# Protein-glutamine gamma-glutamyltransferase 2 (I79_002635), Cricetulus griseus

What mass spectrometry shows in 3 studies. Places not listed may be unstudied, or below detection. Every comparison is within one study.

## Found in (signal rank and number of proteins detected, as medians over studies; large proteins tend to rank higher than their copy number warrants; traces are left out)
- CHO cells — rank 430 of 1100 (1 study)

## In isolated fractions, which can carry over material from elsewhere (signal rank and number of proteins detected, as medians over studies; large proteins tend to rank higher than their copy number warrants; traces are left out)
- CHO cells, subcellular fractions pooled — rank 1300 of 4600 (1 study)

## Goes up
- day 7 vs day 3 of fed-batch cultivation [CHO-K1 cells from 2 L bioreactor fed-batch cultivations]: 2.1x (n=3)